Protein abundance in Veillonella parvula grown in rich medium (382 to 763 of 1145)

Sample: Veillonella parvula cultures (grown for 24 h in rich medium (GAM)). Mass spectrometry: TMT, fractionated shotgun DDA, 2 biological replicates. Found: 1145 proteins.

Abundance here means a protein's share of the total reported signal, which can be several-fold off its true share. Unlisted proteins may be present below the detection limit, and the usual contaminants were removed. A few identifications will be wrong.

• RDV51_05360, Amino acid ABC transporter ATP-binding protein: 0.032%
• mutS, DNA mismatch repair protein MutS: 0.032%
• RDV51_08145, L-lactate permease: 0.032%
• RDV51_07150, DNA polymerase III subunit alpha: 0.032%
• RDV51_01890, Aminotransferase class IV: 0.031%
• khpB, RNA-binding protein KhpB: 0.031%
• RDV51_00750, Class I SAM-dependent methyltransferase: 0.031%
• KHZ90_04335, XdhC family protein: 0.031%
• RDV51_08500, Molybdopterin molybdenumtransferase: 0.03%
• hisJ, Histidinol-phosphatase: 0.03%
• bioD, ATP-dependent dethiobiotin synthetase BioD: 0.03%
• KHZ90_03835, Response regulator transcription factor: 0.03%
• bioA, Adenosylmethionine-8-amino-7-oxononanoate aminotransferase: 0.03%
• KHZ90_07720, KpsF/GutQ family sugar-phosphate isomerase: 0.03%
• argH, Argininosuccinate lyase: 0.03%
• RDV51_08955, Cyclic-di-AMP phosphodiesterase: 0.029%
• dapA, 4-hydroxy-tetrahydrodipicolinate synthase: 0.029%
• gmhA, Phosphoheptose isomerase: 0.029%
• xpt, Xanthine phosphoribosyltransferase: 0.029%
• RDV51_04500, Xaa-Pro peptidase family protein: 0.029%
• rpmG, Large ribosomal subunit protein bL33: 0.029%
• secE, Protein translocase subunit SecE: 0.028%
• RDV51_01225, XdhC family protein: 0.028%
• polA, DNA polymerase I: 0.028%
• KHZ90_05770, UPF0145 protein KHZ90_05770: 0.028%
• RDV51_00135, Electron transfer flavoprotein subunit alpha/FixB family protein: 0.027%
• thyA, Thymidylate synthase: 0.027%
• RDV51_01120, O-acetylhomoserine aminocarboxypropyltransferase/cysteine synthase: 0.027%
• infC, Translation initiation factor IF-3: 0.027%
• aroF, 3-deoxy-7-phosphoheptulonate synthase: 0.027%
• lptB, Lipopolysaccharide export system ATP-binding protein LptB: 0.027%
• KHZ90_00645, UPF0297 protein KHZ90_00645: 0.027%
• yqeC, Selenium cofactor biosynthesis protein YqeC: 0.027%
• murC, UDP-N-acetylmuramate--L-alanine ligase: 0.026%
• def, Peptide deformylase: 0.026%
• dnaG, DNA primase: 0.026%
• RDV51_06145, DEAD/DEAH box helicase: 0.026%
• KHZ90_04015, LysR family transcriptional regulator: 0.026%
• RDV51_04760, Isoprenyl transferase: 0.026%
• RDV51_02590, D-glycerate dehydrogenase: 0.026%
• ileS, Isoleucine--tRNA ligase: 0.026%
• RDV51_01895, Methionine ABC transporter ATP-binding protein: 0.026%
• RDV51_07925, GntR family transcriptional regulator: 0.026%
• RDV51_02110, SIMPL domain-containing protein: 0.026%
• cobA, uroporphyrinogen-III C-methyltransferase: 0.025%
• gltX, Glutamate--tRNA ligase: 0.025%
• RDV51_01740, Polysaccharide deacetylase family protein: 0.025%
• lepA, Elongation factor 4: 0.025%
• trpS, Tryptophan--tRNA ligase: 0.025%
• RDV51_06670, Translocation/assembly module TamB domain-containing protein: 0.024%
• RDV51_09840, Efflux RND transporter permease subunit: 0.024%
• KHZ90_03670, Uncharacterized protein: 0.024%
• RDV51_03185, Uncharacterized protein: 0.024%
• birA, Bifunctional ligase/repressor BirA: 0.024%
• RDV51_07770, Penicillin-binding transpeptidase domain-containing protein: 0.024%
• rfaE1, Bifunctional protein HldE: 0.024%
• cobI, Cobalt-precorrin-2 C(20)-methyltransferase: 0.024%
• proA, Gamma-glutamyl phosphate reductase: 0.024%
• RDV51_07835, Uncharacterized protein: 0.024%
• fabH, Beta-ketoacyl-[acyl-carrier-protein] synthase III: 0.024%
• rpsT, Small ribosomal subunit protein bS20: 0.023%
• murG, UDP-N-acetylglucosamine--N-acetylmuramyl-(pentapeptide) pyrophosphoryl-undecaprenol N-acetylglucosamine transferase: 0.023%
• RDV51_02565, Dyp-type peroxidase: 0.023%
• narI, Respiratory nitrate reductase subunit gamma: 0.023%
• acpP, Acyl carrier protein: 0.023%
• nrdG, Anaerobic ribonucleoside-triphosphate reductase-activating protein: 0.023%
• purH, Bifunctional purine biosynthesis protein PurH: 0.023%
• RDV51_05505, ABC transporter ATP-binding protein: 0.023%
• KHZ90_04545, PepSY domain-containing protein: 0.023%
• KHZ90_06620, Uncharacterized protein: 0.023%
• RDV51_01440, Substrate-binding domain-containing protein: 0.023%
• KHZ90_09420, RNA-binding protein: 0.023%
• greA, Transcription elongation factor GreA: 0.022%
• thrC, Threonine synthase: 0.022%
• RDV51_00265, MBL fold metallo-hydrolase: 0.022%
• era, GTPase Era: 0.022%
• RDV51_04515, Aminotransferase: 0.022%
• KHZ90_03320, NAD-dependent epimerase/dehydratase family protein: 0.021%
• RDV51_08065, Subtype B tannase: 0.021%
• rpmJ, Large ribosomal subunit protein bL36: 0.021%
• RDV51_09705, DUF2953 domain-containing protein: 0.021%
• KHZ90_06950, DIP1984 family protein: 0.021%
• KHZ90_03865, Phosphodiester glycosidase family protein: 0.021%
• KHZ90_02160, GatB/YqeY domain-containing protein: 0.021%
• RDV51_05960, ABC transporter ATP-binding protein: 0.021%
• nrdR, Transcriptional repressor NrdR: 0.02%
• KHZ90_00845, UPF0234 protein KHZ90_00845: 0.02%
• RDV51_01240, CdaR family protein: 0.02%
• fsa, Probable transaldolase: 0.02%
• ilvB, Acetolactate synthase: 0.02%
• gpmI, 2,3-bisphosphoglycerate-independent phosphoglycerate mutase: 0.02%
• murE, UDP-N-acetylmuramoyl-L-alanyl-D-glutamate--2,6-diaminopimelate ligase: 0.02%
• dxr, 1-deoxy-D-xylulose 5-phosphate reductoisomerase: 0.02%
• RDV51_00020, M48 family metallopeptidase: 0.02%
• mtnA, Methylthioribose-1-phosphate isomerase: 0.019%
• ppk1, Polyphosphate kinase: 0.019%
• KHZ90_03600, TOBE domain-containing protein: 0.019%
• KHZ90_00605, Hydrogenase small subunit: 0.019%
• argS, Arginine--tRNA ligase: 0.019%
• RDV51_09845, Efflux RND transporter periplasmic adaptor subunit: 0.019%
• glf, UDP-galactopyranose mutase: 0.019%
• mtaD, 5-methylthioadenosine/S-adenosylhomocysteine deaminase: 0.019%
• cobJ, Precorrin-3B C(17)-methyltransferase: 0.019%
• RDV51_00130, Electron transfer flavoprotein small subunit: 0.019%
• RDV51_00395, ABC transporter ATP-binding protein: 0.019%
• RDV51_05595, Iron-sulfur cluster carrier protein: 0.019%
• dnaJ, Chaperone protein DnaJ: 0.019%
• narJ, Nitrate reductase molybdenum cofactor assembly chaperone: 0.019%
• RDV51_00590, Amidohydrolase: 0.019%
• RDV51_01410, Autotransporter outer membrane beta-barrel domain-containing protein: 0.018%
• RDV51_02010, ATP-dependent Clp protease ATP-binding subunit: 0.018%
• RDV51_02325, TrkA family potassium uptake protein: 0.018%
• cbiA, Cobyrinate a,c-diamide synthase: 0.018%
• RDV51_06030, Nucleoid-associated protein: 0.018%
• RDV51_06920, Molybdenum cofactor biosynthesis protein B: 0.018%
• KHZ90_01460, Cysteine desulfurase: 0.018%
• bioB, Biotin synthase: 0.018%
• RDV51_06495, ATPase: 0.018%
• kdsB, 3-deoxy-manno-octulosonate cytidylyltransferase: 0.018%
• ilvD, Dihydroxy-acid dehydratase: 0.018%
• RDV51_05845, Probable nitronate monooxygenase: 0.018%
• RDV51_00550, SLH domain-containing protein: 0.018%
• RDV51_09865, LTA synthase family protein: 0.018%
• RDV51_03285, Gamma-glutamyl-gamma-aminobutyrate hydrolase family protein: 0.017%
• RDV51_06550, DUF3084 domain-containing protein: 0.017%
• RDV51_10030, Uncharacterized protein: 0.017%
• coaD, Phosphopantetheine adenylyltransferase: 0.017%
• prfB, Peptide chain release factor 2: 0.017%
• RDV51_00470, Copper amine oxidase N-terminal domain-containing protein: 0.017%
• RDV51_02930, MBL fold metallo-hydrolase: 0.017%
• RDV51_00350, Sugar ABC transporter ATP-binding protein: 0.016%
• lpxK, Tetraacyldisaccharide 4'-kinase: 0.016%
• ulaB, Ascorbate-specific phosphotransferase enzyme IIB component: 0.016%
• RDV51_06680, MlaD family protein: 0.016%
• KHZ90_07775, Lysophospholipid acyltransferase family protein: 0.016%
• rapZ, RNase adapter RapZ: 0.016%
• RDV51_01295, Uncharacterized protein: 0.016%
• scfB, Thioether cross-link-forming SCIFF peptide maturase: 0.016%
• smc, Chromosome partition protein Smc: 0.016%
• RDV51_07370, LysR family transcriptional regulator: 0.016%
• RDV51_00040, TonB-dependent receptor: 0.016%
• glyQ, Glycine--tRNA ligase alpha subunit: 0.016%
• cobM, Precorrin-4 C(11)-methyltransferase: 0.016%
• RDV51_09165, Isochorismatase family cysteine hydrolase: 0.016%
• RDV51_06435, FAD-containing oxidoreductase: 0.015%
• murB, UDP-N-acetylenolpyruvoylglucosamine reductase: 0.015%
• purR, Pur operon repressor: 0.015%
• ruvA, Holliday junction branch migration complex subunit RuvA: 0.015%
• rpoZ, DNA-directed RNA polymerase subunit omega: 0.015%
• ilvN, Acetolactate synthase small subunit: 0.015%
• KHZ90_00175, Nucleobase:cation symporter-2 family protein: 0.015%
• cysS, Cysteine--tRNA ligase: 0.015%
• cbiT, Precorrin-6Y C5,15-methyltransferase (Decarboxylating) subunit CbiT: 0.015%
• RDV51_04165, Peptidase M20 domain-containing protein 2: 0.015%
• RDV51_03695, ABC transporter permease: 0.015%
• rnr, Ribonuclease R: 0.014%
• KHZ90_02170, Histidine triad nucleotide-binding protein: 0.014%
• RDV51_01380, NAD(P)H-dependent oxidoreductase: 0.014%
• gmk, Guanylate kinase: 0.014%
• RDV51_06810, L-lactate dehydrogenase: 0.014%
• RDV51_07905, UPF0237 protein RDV51_07905: 0.014%
• pcrA, ATP-dependent DNA helicase: 0.014%
• deoB, Phosphopentomutase: 0.014%
• RDV51_01165, asparaginase: 0.014%
• mltG, Endolytic murein transglycosylase: 0.014%
• tgt, Queuine tRNA-ribosyltransferase: 0.014%
• RDV51_05055, Peptidoglycan DD-metalloendopeptidase family protein: 0.014%
• dnaX, DNA-directed DNA polymerase: 0.014%
• RDV51_00595, M20 family metallo-hydrolase: 0.014%
• KHZ90_06600, Magnesium transporter CorA family protein: 0.014%
• tsaD, tRNA N6-adenosine threonylcarbamoyltransferase: 0.014%
• RDV51_06005, Glucose-6-phosphate isomerase: 0.014%
• RDV51_08135, Molybdopterin-dependent oxidoreductase: 0.014%
• KHZ90_06750, Nitroreductase family protein: 0.014%
• rseP, Zinc metalloprotease: 0.013%
• RDV51_00065, TonB-dependent receptor: 0.013%
• RDV51_05585, M18 family aminopeptidase: 0.013%
• folD, Bifunctional protein FolD: 0.013%
• atpC, ATP synthase epsilon chain: 0.013%
• RDV51_07960, Sulfurtransferase: 0.013%
• RDV51_07950, Exodeoxyribonuclease III: 0.013%
• RDV51_01245, FAD-dependent protein C-terminal domain-containing protein: 0.013%
• KHZ90_06755, Lipoprotein: 0.013%
• RDV51_05050, S41 family peptidase: 0.013%
• RDV51_06150, DNA topoisomerase: 0.013%
• KHZ90_06890, RrF2 family transcriptional regulator: 0.013%
• RDV51_06230, Stage 0 sporulation family protein: 0.013%
• RDV51_03630, Prepilin-type N-terminal cleavage/methylation domain-containing protein: 0.013%
• guaC, GMP reductase: 0.013%
• tatA, Sec-independent protein translocase protein TatA: 0.012%
• KHZ90_07710, Lysophospholipid acyltransferase family protein: 0.012%
• KHZ90_05895, Cob(I)yrinic acid a,c-diamide adenosyltransferase: 0.012%
• RDV51_03960, ATP-dependent Clp protease ATP-binding subunit: 0.012%
• tyrS, Tyrosine--tRNA ligase: 0.012%
• RDV51_09445, Spx/MgsR family RNA polymerase-binding regulatory protein: 0.012%
• mnmG, tRNA uridine 5-carboxymethylaminomethyl modification enzyme MnmG: 0.012%
• RDV51_01915, SDR family oxidoreductase: 0.012%
• KHZ90_05830, Membrane protein insertase YidC: 0.012%
• mutL, DNA mismatch repair protein MutL: 0.012%
• KHZ90_03495, 3D domain-containing protein: 0.012%
• RDV51_09410, Carboxymuconolactone decarboxylase family protein: 0.012%
• RDV51_09425, Nitroreductase: 0.012%
• miaB, tRNA-2-methylthio-N(6)-dimethylallyladenosine synthase: 0.012%
• ptsP, Phosphoenolpyruvate-protein phosphotransferase: 0.012%
• RDV51_06460, LysR family transcriptional regulator: 0.012%
• purD, Phosphoribosylamine--glycine ligase: 0.012%
• KHZ90_01385, GerMN domain-containing protein: 0.012%
• RDV51_07260, Pyridoxal phosphate homeostasis protein: 0.012%
• trkA, Trk system potassium uptake protein TrkA: 0.012%
• hemE, Uroporphyrinogen decarboxylase: 0.012%
• RDV51_09735, AAA family ATPase: 0.012%
• mnmA, tRNA-specific 2-thiouridylase MnmA: 0.012%
• RDV51_01535, DNA glycosylase: 0.011%
• RDV51_01830, Lipoprotein: 0.011%
• RDV51_07265, Polyphenol oxidase family protein: 0.011%
• RDV51_09680, Uncharacterized protein: 0.011%
• KHZ90_05930, DUF1858 domain-containing protein: 0.011%
• RDV51_09955, NAD-dependent epimerase/dehydratase family protein: 0.011%
• wbaP, Undecaprenyl-phosphate galactose phosphotransferase WbaP: 0.011%
• hydA, Dihydropyrimidinase: 0.011%
• RDV51_05600, PLP-dependent aminotransferase family protein: 0.011%
• RDV51_05015, LCP family protein: 0.011%
• infA, Translation initiation factor IF-1: 0.011%
• recN, DNA repair protein RecN: 0.011%
• RDV51_02240, ABC transporter substrate-binding protein: 0.011%
• cmk, Cytidylate kinase: 0.011%
• KHZ90_01795, dCMP deaminase family protein: 0.011%
• nusG, Transcription termination/antitermination protein NusG: 0.011%
• folP, Dihydropteroate synthase: 0.011%
• KHZ90_01480, CtsR family transcriptional regulator: 0.011%
• RDV51_09860, Transcriptional regulator: 0.011%
• RDV51_09945, IspD/TarI family cytidylyltransferase: 0.011%
• rimO, Ribosomal protein uS12 methylthiotransferase RimO: 0.011%
• RDV51_01415, LL-diaminopimelate aminotransferase: 0.01%
• RDV51_02885, TIGR03936 family radical SAM-associated protein: 0.01%
• RDV51_06840, ABC-F family ATP-binding cassette domain-containing protein: 0.01%
• RDV51_08030, Metal-sensing transcriptional repressor: 0.01%
• RDV51_02360, YlbF family regulator: 0.01%
• KHZ90_03755, UPF0597 protein KHZ90_03755: 0.01%
• RDV51_08920, Cd(2+)-exporting ATPase: 0.01%
• ppx, Exopolyphosphatase: 0.01%
• RDV51_06655, Outer membrane protein (OmpH-like): 0.01%
• KHZ90_09180, Peptidyl-prolyl cis-trans isomerase: 0.01%
• mrdA, Penicillin-binding protein 2: 0.01%
• RDV51_02265, Ascorbate-specific PTS system EIIC component: 0.01%
• nadE, NH(3)-dependent NAD(+) synthetase: 0.01%
• RDV51_01590, Histidine kinase: 0.01%
• RDV51_08530, PD-(D/E)XK nuclease family protein: 0.01%
• cdaA, Diadenylate cyclase: 0.0099%
• murD, UDP-N-acetylmuramoylalanine--D-glutamate ligase: 0.0099%
• RDV51_00390, ATP-binding cassette domain-containing protein: 0.0098%
• lexA, LexA repressor: 0.0098%
• RDV51_04200, Winged helix DNA-binding protein: 0.0097%
• RDV51_02965, DNA translocase FtsK 4TM domain-containing protein: 0.0097%
• KHZ90_03155, Gamma carbonic anhydrase family protein: 0.0095%
• hpt, Hypoxanthine phosphoribosyltransferase: 0.0095%
• ftsE, Cell division ATP-binding protein FtsE: 0.0094%
• RDV51_09110, Glutathione peroxidase: 0.0092%
• rsmA, Ribosomal RNA small subunit methyltransferase A: 0.0092%
• cobO, Cob(I)yrinic acid a,c-diamide adenosyltransferase: 0.0091%
• nudF, ADP-ribose pyrophosphatase: 0.0091%
• mfd, Transcription-repair-coupling factor: 0.009%
• RDV51_06180, 5-methyltetrahydropteroyltriglutamate--homocysteine S-methyltransferase: 0.009%
• proB, Glutamate 5-kinase: 0.009%
• RDV51_04250, Glycosyl hydrolase family 18 protein: 0.0089%
• RDV51_02835, Uncharacterized protein: 0.0089%
• RDV51_06450, YigZ family protein: 0.0088%
• RDV51_08160, Acyl-CoA dehydratase activase-related protein: 0.0088%
• RDV51_03495, DUF881 domain-containing protein: 0.0087%
• hypE, Hydrogenase expression/formation protein HypE: 0.0085%
• mraZ, Transcriptional regulator MraZ: 0.0085%
• RDV51_02095, FAD-dependent oxidoreductase: 0.0084%
• hydG, [FeFe] hydrogenase H-cluster radical SAM maturase HydG: 0.0084%
• nadK, NAD kinase: 0.0084%
• dnaB, Replicative DNA helicase: 0.0084%
• KHZ90_01225, ABC transporter ATP-binding protein: 0.0084%
• prfC, Peptide chain release factor 3: 0.0084%
• RDV51_04110, PhoH-like protein: 0.0083%
• KHZ90_07520, Uncharacterized protein: 0.0082%
• RDV51_02975, YgiQ family radical SAM protein: 0.0082%
• KHZ90_06775, Aldo/keto reductase: 0.0081%
• RDV51_02980, Extracellular solute-binding protein: 0.0081%
• fapR, Transcription factor FapR: 0.0081%
• KHZ90_02780, Bifunctional 3-demethylubiquinone-9 3-methyltransferase/ 2-octaprenyl-6-hydroxy phenol methylase: 0.0081%
• KHZ90_06635, Diacylglycerol kinase family lipid kinase: 0.0081%
• KHZ90_01070, PC4/YdbC family ssDNA-binding protein: 0.0081%
• RDV51_07165, Hemagglutinin repeat-containing protein: 0.008%
• RDV51_08060, Fructose-specific PTS transporter subunit EIIC: 0.008%
• RDV51_04460, Polyprenyl synthetase family protein: 0.0079%
• yihA, Probable GTP-binding protein EngB: 0.0079%
• RDV51_03385, Sirohydrochlorin cobaltochelatase: 0.0078%
• ruvX, Putative pre-16S rRNA nuclease: 0.0078%
• addA, DNA 3'-5' helicase: 0.0078%
• KHZ90_06255, Metalloregulator ArsR/SmtB family transcription factor: 0.0078%
• RDV51_00850, AAA family ATPase: 0.0077%
• RDV51_06200, Phosphatase: 0.0077%
• RDV51_07775, CCA tRNA nucleotidyltransferase: 0.0077%
• RDV51_03700, PaaI family thioesterase: 0.0077%
• RDV51_03770, Deoxyguanosinetriphosphate triphosphohydrolase: 0.0077%
• hypB, Hydrogenase nickel incorporation protein HypB: 0.0077%
• KHZ90_02905, Thioesterase family protein: 0.0076%
• RDV51_07795, Crp/Fnr family transcriptional regulator: 0.0076%
• KHZ90_06760, Iron-containing alcohol dehydrogenase: 0.0076%
• RDV51_02710, Polyprenyl synthetase family protein: 0.0076%
• RDV51_02725, tetrahydrofolate synthase: 0.0075%
• RDV51_09170, Phosphatidylglycerophosphatase A: 0.0075%
• secF, Protein-export membrane protein SecF: 0.0075%
• rsmB, 16S rRNA (cytosine(967)-C(5))-methyltransferase: 0.0075%
• cobC, Alpha-ribazole phosphatase: 0.0074%
• dut, dUTP diphosphatase: 0.0074%
• RDV51_01950, Hydantoinase/oxoprolinase family protein: 0.0074%
• alr, Alanine racemase: 0.0073%
• RDV51_01670, DUF2939 domain-containing protein: 0.0073%
• RDV51_04265, Aminopeptidase: 0.0073%
• RDV51_04730, PHP domain-containing protein: 0.0072%
• RDV51_08970, DUF805 domain-containing protein: 0.0072%
• RDV51_05590, Anion permease: 0.0071%
• csaB, Polysaccharide pyruvyl transferase CsaB: 0.0071%
• RDV51_03045, GTP cyclohydrolase 1 type 2 homolog: 0.0071%
• rimP, Ribosome maturation factor RimP: 0.0071%
• gpsA, Glycerol-3-phosphate dehydrogenase: 0.007%
• uvrB, UvrABC system protein B: 0.007%
• dnaA, Chromosomal replication initiator protein DnaA: 0.0069%
• ruvB, Holliday junction branch migration complex subunit RuvB: 0.0069%
• KHZ90_02405, Putative regulatory protein KHZ90_02405: 0.0069%
• RDV51_02825, Lipoprotein: 0.0068%
• plsX, Phosphate acyltransferase: 0.0068%
• thiM, Multifunctional fusion protein: 0.0068%
• RDV51_09690, Nitroreductase family protein: 0.0068%
• KHZ90_02265, Asp23/Gls24 family envelope stress response protein: 0.0068%
• RDV51_08105, Peptidyl-prolyl cis-trans isomerase: 0.0067%
• mutS2, Endonuclease MutS2: 0.0067%
• RDV51_05365, Amino acid ABC transporter permease: 0.0067%
• RDV51_00655, DUF805 domain-containing protein: 0.0067%
• RDV51_05525, Uncharacterized protein: 0.0067%
• RDV51_07895, MraY family glycosyltransferase: 0.0067%
• RDV51_00125, Ferredoxin family protein: 0.0066%
• pyrE, Orotate phosphoribosyltransferase: 0.0066%
• lepB, Signal peptidase I: 0.0066%
• RDV51_04690, Methionine gamma-lyase family protein: 0.0066%
• RDV51_09630, Surface-adhesin protein E-like domain-containing protein: 0.0066%
• KHZ90_03800, 3'-5' exonuclease: 0.0066%
• RDV51_06240, Thymidylate kinase: 0.0065%
• RDV51_01510, NfeD family protein: 0.0064%
• RDV51_07910, Phosphoglucomutase: 0.0064%
• RDV51_00560, Uncharacterized protein: 0.0064%
• RDV51_04870, DUF1732 domain-containing protein: 0.0063%
• KHZ90_03825, PadR family transcriptional regulator: 0.0063%
• rfaQ_1, Glycosyltransferase family 9 protein: 0.0063%
• nusB, Transcription antitermination protein NusB: 0.0063%
• KHZ90_02690, Bifunctional oligoribonuclease/PAP phosphatase NrnA: 0.0063%
• RDV51_08305, DUF600 family protein: 0.0062%
• lpxI, UDP-2,3-diacylglucosamine diphosphatase LpxI: 0.0062%
• RDV51_06210, TatD family hydrolase: 0.0062%
• RDV51_01360, DUF951 domain-containing protein: 0.0062%
• RDV51_01400, Class I SAM-dependent methyltransferase: 0.0061%
• KHZ90_07190, DUF3829 domain-containing protein: 0.0061%
• RDV51_02155, Efflux transporter outer membrane subunit: 0.0061%
• cobT, Nicotinate-nucleotide--dimethylbenzimidazole phosphoribosyltransferase: 0.0061%
• hemG, Coproporphyrinogen III oxidase: 0.006%
• RDV51_02580, AAA family ATPase: 0.0059%
• RDV51_06270, Peptidoglycan-binding protein: 0.0059%
• RDV51_07800, Uncharacterized protein: 0.0059%
• RDV51_08365, GNAT family N-acetyltransferase: 0.0059%
• pflB, Formate acetyltransferase: 0.0059%
• RDV51_08025, Biosynthetic peptidoglycan transglycosylase: 0.0059%
• tpiA, Triosephosphate isomerase: 0.0059%
• RDV51_00060, TonB-dependent receptor: 0.0059%
• RDV51_02870, AAA family ATPase: 0.0059%
• RDV51_09830, Amino acid permease: 0.0059%
• proC, Pyrroline-5-carboxylate reductase: 0.0059%
• RDV51_07075, Class I SAM-dependent methyltransferase: 0.0058%
• RDV51_03795, N-acetylglucosaminyldiphosphoundecaprenol N-acetyl-beta-D-mannosaminyltransferase: 0.0058%
• KHZ90_09190, VOC family protein: 0.0058%
• secY, Protein translocase subunit SecY: 0.0058%
• RDV51_00270, S-layer homology domain-containing protein: 0.0058%
• RDV51_06375, RNA methyltransferase: 0.0058%
• fhs, Formate--tetrahydrofolate ligase: 0.0057%
• aroD, 3-dehydroquinate dehydratase: 0.0056%
• mscL, Large-conductance mechanosensitive channel: 0.0056%
• pgl, 6-phosphogluconolactonase: 0.0055%
• KHZ90_02535, RNA-binding protein: 0.0055%